## Plasma proteins of female Göttingen minipigs before total body irradiation

Heparinised jugular blood was collected from conscious female Göttingen minipigs a few days before whole-body gamma irradiation, and plasma was prepared from it. Albumin was reduced by ethanol precipitation before label-free LC-MS/MS. These samples form the pre-exposure baseline for each animal.

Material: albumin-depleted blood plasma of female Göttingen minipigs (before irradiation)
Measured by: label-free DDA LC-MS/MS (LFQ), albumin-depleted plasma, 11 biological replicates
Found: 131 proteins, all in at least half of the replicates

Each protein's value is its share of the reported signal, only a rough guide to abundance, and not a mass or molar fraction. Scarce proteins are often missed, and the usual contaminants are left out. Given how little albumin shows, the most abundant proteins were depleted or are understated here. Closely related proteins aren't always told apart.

id	name	share (%)	found in
FGA	Fibrinogen alpha chain	11	11/11
FGG	Fibrinogen gamma chain	10	11/11
ALB	Albumin	7.8	11/11
FGB	Fibrinogen beta chain	7.1	11/11
TF	Serotransferrin	6.8	11/11
A0A286ZSX6	Ig-like domain-containing protein	5.9	11/11
F1STC5	Ig-like domain-containing protein	4.1	11/11
IGHM	Immunoglobulin heavy constant mu	3.9	11/11
P01846	Ig lambda chain C region	3.2	11/11
A2M	Alpha-2-macroglobulin	3.1	11/11
LOC396685	Serpin domain-containing protein	3.1	11/11
A0A8W4F6P2	Ig-like domain-containing protein	2.9	11/11
A0A8W4FJA1	Ig-like domain-containing protein	2.8	11/11
C3	Complement C3	2.2	11/11
PZP	Pregnancy zone protein	2	11/11
A0A286ZUL8	Ig-like domain-containing protein	1.6	11/11
LOC106504545	Serpin domain-containing protein	1.3	11/11
A0A075B7J0	Ig-like domain-containing protein	0.96	11/11
A0A8W4F8U6	Ig-like domain-containing protein	0.87	11/11
ITIH1	Inter-alpha-trypsin inhibitor heavy chain H1	0.8	11/11
LOC100153899	Serpin domain-containing protein	0.75	11/11
ITIH2	Inter-alpha-trypsin inhibitor heavy chain H2	0.74	11/11
FN1	Fibronectin	0.73	11/11
HRG	Histidine-rich glycoprotein	0.7	11/11
VTN	Vitronectin	0.62	11/11
SERPING1	Plasma protease C1 inhibitor	0.61	11/11
LOC396684	Serpin domain-containing protein	0.56	11/11
APOA1	Apolipoprotein A-I	0.54	11/11
CFB	Complement factor B	0.53	11/11
CFH	Complement factor H	0.51	11/11
SERPINA1	Alpha-1-antitrypsin	0.5	11/11
AMBP	Protein AMBP	0.5	11/11
C4BPA	Complement component 4 binding protein alpha	0.48	11/11
AHSG	Alpha-2-HS-glycoprotein	0.47	11/11
C4A	Complement C4A (Rodgers blood group)	0.47	11/11
PLG	Plasminogen	0.44	11/11
SERPINA3-2	Alpha-1-antichymotrypsin 2	0.4	11/11
APOH	Beta-2-glycoprotein 1	0.4	11/11
APOB	Apolipoprotein B	0.37	11/11
A0A8W4FC15	Ig-like domain-containing protein	0.35	11/11
JCHAIN	Joining chain of multimeric IgA and IgM	0.29	11/11
HPX	Hemopexin	0.29	11/11
A0A8W4F807	Ig-like domain-containing protein	0.28	11/11
KNG1	Kininogen 1	0.28	11/11
APOE	Apolipoprotein E	0.27	11/11
SERPINC1	Antithrombin-III	0.26	11/11
INHCA	Inhibitor of carbonic anhydrase	0.25	11/11
A0A075B7I6	Ig-like domain-containing protein	0.24	10/11
ITIH4	Inter-alpha-trypsin inhibitor heavy chain 4	0.24	11/11
F2	Prothrombin	0.23	11/11
ADIPOQ	Adiponectin	0.21	11/11
A0A287AA42	Ig-like domain-containing protein	0.17	9/11
KLKB1	Kallikrein B1	0.17	11/11
CD5L	CD5 molecule like	0.16	10/11
SERPIND1	Heparin cofactor 2	0.16	11/11
SERPINF2	Serpin family F member 2	0.14	11/11
CLU	Clusterin	0.14	11/11
HBB	Hemoglobin, beta	0.14	11/11
GPX3	glutathione peroxidase	0.13	11/11
A0A075B7H9	Ig-like domain-containing protein	0.13	11/11
A1BG	Alpha-1-B glycoprotein	0.13	11/11
C9	Complement component C9	0.13	11/11
C5	Complement C5	0.13	11/11
LOC110258312	Complement C1q and tumor necrosis factor-related protein 9A	0.13	10/11
CFI	Complement factor I	0.13	11/11
I3L6U3	Uncharacterized protein	0.11	10/11
ITIH3	Inter-alpha-trypsin inhibitor heavy chain H3	0.11	11/11
C7	Complement C7	0.11	11/11
C8G	Complement C8 gamma chain	0.1	11/11
C6	Complement component C6	0.095	11/11
A0A5G2QXT5	Ig-like domain-containing protein	0.094	11/11
AGT	Angiotensinogen	0.094	11/11
SERPINF1	Serpin family F member 1	0.091	11/11
CLEC3B	C-type lectin domain family 3 member B	0.087	11/11
PROS1	Vitamin K-dependent protein S	0.083	11/11
APOR	Apolipoprotein R	0.081	11/11
APCS	Serum amyloid P-component	0.076	11/11
C1QB	Complement C1q B chain	0.076	11/11
F1STC3	Ig-like domain-containing protein	0.067	7/11
CRP	C-reactive protein	0.067	11/11
PROC	Vitamin K-dependent protein C	0.065	11/11
C8A	Complement C8 alpha chain	0.06	11/11
C1QC	Complement C1q C chain	0.059	9/11
F12	Coagulation factor XII	0.057	11/11
LOC110258309	C1q domain-containing protein	0.056	8/11
GSN	Gelsolin	0.055	11/11
POSTN	Periostin	0.054	8/11
FETUB	Fetuin B	0.053	11/11
A0A287AE51	Ig-like domain-containing protein	0.051	8/11
HP	Haptoglobin	0.05	9/11
A0A8W4FMI6	Ig-like domain-containing protein	0.049	10/11
C1QA	Complement C1q subcomponent subunit A	0.047	11/11
C1S	Complement C1s subcomponent	0.046	11/11
PON1	Paraoxonase	0.045	11/11
P12069	Lysozyme C-3	0.045	10/11
LOC106504547	Serpin domain-containing protein	0.043	7/11
C8B	Complement component C8 beta chain	0.041	11/11
F13B	Coagulation factor XIII B chain	0.04	11/11
C1R	complement subcomponent C1r	0.038	11/11
TTR	Transthyretin	0.034	6/11
VWF	von Willebrand factor	0.034	11/11
C2	Complement C2	0.033	11/11
MBL1	Mannose-binding protein A	0.033	6/11
CPB2	Carboxypeptidase B2	0.033	11/11
SERPINA5	Plasma serine protease inhibitor preproprotein	0.032	11/11
HBA	Hemoglobin subunit alpha	0.032	9/11
A0A287ANX9	Ig-like domain-containing protein	0.032	11/11
CP	ferroxidase	0.031	10/11
THBS4	Thrombospondin 4	0.03	10/11
F5	Coagulation factor V	0.029	11/11
HABP2	Hyaluronan binding protein 2	0.028	11/11
CFP	Complement factor properdin	0.027	10/11
APOA4	Apolipoprotein A-IV	0.026	11/11
LUM	Lumican	0.025	10/11
Serpina6	Corticosteroid-binding globulin	0.024	9/11
CPN1	Carboxypeptidase N catalytic chain	0.021	10/11
PLIN5	Perilipin-5	0.021	9/11
C4BPB	Complement component 4 binding protein beta	0.02	7/11
F9	Coagulation factor IX	0.02	11/11
SERPINA7	Thyroxine-binding globulin	0.019	10/11
A0A287B5G0	Ig-like domain-containing protein	0.019	7/11
CPN2	Carboxypeptidase N subunit 2	0.017	11/11
QSOX1	Sulfhydryl oxidase	0.015	10/11
ACTB	Actin, cytoplasmic 1	0.015	6/11
LOC100517145	Complement C3	0.014	7/11
CD14	Monocyte differentiation antigen CD14	0.014	9/11
F1STC2	Ig-like domain-containing protein	0.012	6/11
ACTA1	Actin, alpha skeletal muscle	0.01	6/11
LDHB	L-lactate dehydrogenase B chain	0.0088	8/11
FBLN1	Fibulin-1	0.007	6/11
ADAMTS13	ADAM metallopeptidase with thrombospondin type 1 motif 13	0.0037	6/11

Fibrinogen chains, albumin, serotransferrin and immunoglobulins dominate, with protease inhibitors, complement and apolipoproteins following. This is the expected composition of plasma. Pig antibody chains often appear only as 'Ig-like domain-containing protein'.